Metabolites detected in stool of healthy adult humans (1 to 322 of 645)

Stool samples from healthy men and women aged 18 to 50 were collected in a cross-sectional study of how diet, gut microbes and metabolites relate to one another. Participants collected stool in the 24 hours before a study visit. Samples were kept refrigerated for up to about a day and a half before being aliquoted and frozen, then profiled by untargeted liquid chromatography–mass spectrometry.

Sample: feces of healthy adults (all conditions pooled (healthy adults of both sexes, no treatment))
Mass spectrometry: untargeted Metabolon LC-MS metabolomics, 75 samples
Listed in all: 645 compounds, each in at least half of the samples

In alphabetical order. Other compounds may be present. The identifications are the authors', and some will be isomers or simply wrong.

1,3,7-Trimethyluric acid
1,3-Dimethyluric acid
1,3-Propanediol
1,7-Dimethyluric acid
1-Methyl-beta-carboline-3-carboxylic acid
1-Methyladenine
1-Methylhistamine
1-Methylhistidine
1-Methylimidazoleacetic acid
1-Methylnicotinamide
1-Methyluric acid
1-Methylxanthine
1-Pyrroline-5-carboxylic acid
10-Hydroxystearic acid
12,13-DiHOME
12-Dehydrocholic acid
13-HODE or 9-HODE
13-Methylmyristic acid
15-Methylpalmitic acid
17-Methylstearic acid
2'-Deoxyuridine
2,3-Dihydroxy-2-methylbutyric acid
2,3-Dihydroxyisovaleric acid
2,3-Dimethylsuccinic acid
2,4,6-Trihydroxybenzoic acid
2,4-Dihydroxyhydrocinnamic acid
2,8-Quinolinediol
2-Acetamidobutanoic acid
2-Aminoadipic acid
2-Aminobutyric acid
2-Aminoheptanoic acid
2-Aminophenol
2-Hydroxy-3-methylvaleric acid
2-Hydroxyadipic acid
2-Hydroxybutyric acid or 2-Hydroxyisobutyric acid
2-Hydroxydecanoic acid
2-Hydroxyglutaric acid
2-Hydroxyisocaproic acid
2-Hydroxyisovaleric acid
2-Hydroxylauric acid
2-Hydroxymyristic acid
2-Hydroxypalmitic acid
2-Hydroxyphenylacetic acid
2-Hydroxystearic acid
2-Isopropylmalic acid
2-Keto-3-deoxygluconic acid
2-Methylcitric acid or Homocitric acid
2-Methylserine
2-Oxindole-3-acetic acid
2-Oxoarginine (tentative)
2-Oxoglutaric acid
2-Piperidinone
3,4-Dihydroxybenzoic acid
3,7-Dimethyluric acid
3-(2-Hydroxyphenyl)propionic acid
3-(3-Hydroxyphenyl)propionic acid
3-(4-Hydroxyphenyl)lactic acid
3-(4-Hydroxyphenyl)propionic acid
3-Aminoisobutyric acid
3-Carboxyadipic acid
3-Hydroxy-3-methylglutaric acid
3-Hydroxybutyric acid
3-Hydroxydecanoic acid
3-Hydroxydodecanoic acid
3-Hydroxyhexadecanoic acid
3-Hydroxyhexanoic acid
3-Hydroxyisovaleric acid
3-Hydroxyoctanoic acid
3-Hydroxyphenylacetic acid
3-Hydroxysebacic acid
3-Hydroxystearic acid
3-Hydroxysuberic acid
3-Hydroxytetradecanoic acid
3-Ketosphinganine
3-Methyl-2-oxobutanoic acid
3-Methyl-2-oxopentanoic acid
3-Methyladipic acid
3-Methylglutaconic acid
3-Methylglutaric acid or 2-Methylglutaric acid
3-Methylhistidine
3-Methylxanthine
3-Phenylpropanoic acid
3-Ureidopropionic acid
3beta-Hydroxy-5-cholenoic acid
4-Acetamidobutanoic acid
4-Guanidinobutanoic acid
4-Hydroxybenzoic acid
4-Hydroxycinnamic acid
4-Hydroxycyclohexylcarboxylic acid
4-Hydroxyphenylacetic acid
4-Hydroxyphenylpyruvic acid
4-Methyl-2-oxopentanoic acid
4-Methyl-5-thiazoleethanol
4-Methylcatechol sulfate
4-Methylthio-2-oxobutanoic acid
4-Pyridoxic acid
4-Ureidobutyric acid
5-Acetylamino-6-amino-3-methyluracil
5-Aminovaleric acid
5-Hydroxyhexanoic acid
5-Hydroxylysine
5-Methyluridine
5alpha-Androstane-3alpha,17beta-diol monosulfate
5alpha-Androstane-3beta,17alpha-diol monosulfate
5alpha-Androstane-3beta,17beta-diol monosulfate
5alpha-Pregnane-3beta,20alpha-diol monosulfate
5alpha-Pregnane-3beta,20beta-diol monosulfate
6-Hydroxynicotinic acid
6-Oxolithocholic acid
6-Oxopiperidine-2-carboxylic acid
7-Ketodeoxycholic acid
7-Methylguanine
7-Methyluric acid
8-Hydroxyguanine
8-Hydroxyoctanoic acid
9,10-DiHOME
Acisoga
Aconitic acid
Adenine
Adenosine
Adipic acid
ADMA or SDMA
Agmatine
Alanine
Alanylleucine
Allantoin
allo-Threonine
alpha-Tocopherol
alpha-Tocotrienol
AMP
Androstenediol disulfate
Androstenediol monosulfate
Androsterone sulfate
Anserine
Apigenin
Arabinose
Arabitol or Xylitol
Arabonic acid or Xylonic acid
Arachidonic acid
Arginine
Argininic acid (tentative)
Asparagine
Aspartic acid
Azelaic acid
Benzoic acid
beta-Alanine
beta-Guanidinopropionic acid
beta-Sitosterol
Betaine
Bilirubin
Bilirubin (tentative)
Biliverdin
Biotin
Butyrylglycine
C-Glycosyltryptophan
Cadaverine
Caffeic acid
Caffeine
Campesterol
CAR 16:0
CAR 16:1 (tentative)
CAR 18:0
CAR 18:1
CAR 18:2 (tentative)
CAR 20:0 (tentative)
CAR 20:1 (tentative)
CAR 22:0 (tentative)
CAR 24:0 (tentative)
CAR 26:0 (tentative)
CAR 2:0
CAR 4:0;DC
Carboxyethyl-GABA
Carnitine
Carnosine
Cer 18:0;O2/16:0
Cer 18:1;O2/15:0 (tentative)
Cer 18:1;O2/16:0
Cer 18:1;O2/18:0 (tentative)
Cer 18:2;O2/16:0 (tentative)
Cer 18:2;O2/22:0 (tentative)
Cer 32:1;O2 (tentative)
Cer 35:1;O2 (tentative)
Cer 38:1;O2 (tentative)
Cer 40:2;O2 (tentative)
Cer 42:3;O2 (tentative)
Cholest-4-en-3-one
Cholesterol
Cholic acid
Choline
Cinnamic acid
Citric acid
Citrulline
Coprostanol
Cortolone
Creatine
Creatinine
Cysteic acid
Cysteine
Cysteinesulfinic acid
Cysteinylglycine
Cystine
Cytidine
Cytosine
D-Urobilin
Daidzein
Dehydrolithocholic acid
delta-Tocopherol
Deoxyadenosine
Deoxycarnitine
Deoxycholic acid
Deoxycytidine
Deoxyguanosine
Deoxyinosine
Deoxyribose
DG 16:0_18:1 (tentative)
DG 16:0_18:2 (tentative)
DG 16:0_18:3 (tentative)
DG 18:1_18:1 (tentative)
DG 18:1_18:2
DG 18:1_18:3 (tentative)
DG 18:2_18:2 (tentative)
DG 18:2_18:3 (tentative)
DG 18:2_20:4 (tentative)
DG 18:3_18:3 (tentative)
DG 34:3 (tentative)
DGDG 16:0/18:2 (tentative)
DGDG 18:2/18:2 (tentative)
DHA
DHEA sulfate
Diaminopimelic acid
Digalacturonic acid
Diglycerol
Dihydrocaffeic acid
Dihydroferulic acid
Dihydroorotic acid
Dimethylglycine
Dimethylmalonic acid
Dodecanedioic acid
Ectoine
Enterolactone
EPA
Epiandrosterone sulfate
Ergosterol
Erythronic acid (tentative)
Erythrose
Ethylmalonic acid
FA 10:0
FA 12:0
FA 12:1
FA 14:1
FA 17:0
FA 17:1
FA 18:3
FA 19:1
FA 20:0
FA 20:1
FA 20:2
FA 20:3
FA 22:1
FA 22:2
FA 22:4
FA 22:5
FA 6:0
FA 7:0
FA 8:0
FAHFA 16:0/18:0;O
FAHFA 18:1/18:0;O (tentative)
FAHFA 18:2/18:0 (tentative)
Ferulic acid
FMN
Formiminoglutamic acid
Fructose
Fucose
Fumaric acid
GABA
Galactitol
Galactonic acid
Galactosylglycerol (tentative)
Galacturonic acid
gamma-CEHC
gamma-Glutamyl-epsilon-lysine
gamma-Glutamylalanine
gamma-Glutamylglutamic acid
gamma-Glutamylglutamine
gamma-Glutamylglycine
gamma-Glutamylhistidine
gamma-Glutamylisoleucine (tentative)
gamma-Glutamylleucine
gamma-Glutamyllysine
gamma-Glutamylmethionine
gamma-Glutamylphenylalanine
gamma-Glutamylthreonine
gamma-Glutamyltyrosine
gamma-Tocopherol or beta-Tocopherol
gamma-Tocotrienol
Genistein
Gentisic acid
Gluconic acid
Glucose
Glucuronic acid
Glutamic acid
Glutamic acid 5-methyl ester
Glutamine
Glutaminylleucine
Glutamyl-meso-diaminopimelic acid
Glutaric acid
Glyceric acid
Glycerol
Glycerol 3-phosphate
Glycerophosphocholine
Glycerophosphoethanolamine
Glycerophosphoglycerol
Glycerophosphoinositol (tentative)
Glycerophosphoserine (tentative)
Glycine
Glycochenodeoxycholic acid
Glycocholic acid
Glycodeoxycholic acid
Glycolithocholic acid sulfate (tentative)
Glycoursodeoxycholic acid
Glycylisoleucine
Glycylleucine

Many of the compounds come from the gut microbiota rather than human cells, including secondary bile acids such as deoxycholic and lithocholic acid, bacterial cell-wall components (diaminopimelic acid, N-acetylmuramic acid), urobilin and p-cresol. Diet also shows up plainly, in caffeine and its methylxanthine breakdown products, soy isoflavones (daidzein, genistein), plant sterols, piperine and the sweeteners sucralose and saccharin. Because samples sat refrigerated before freezing, some microbial conversion may have continued after collection.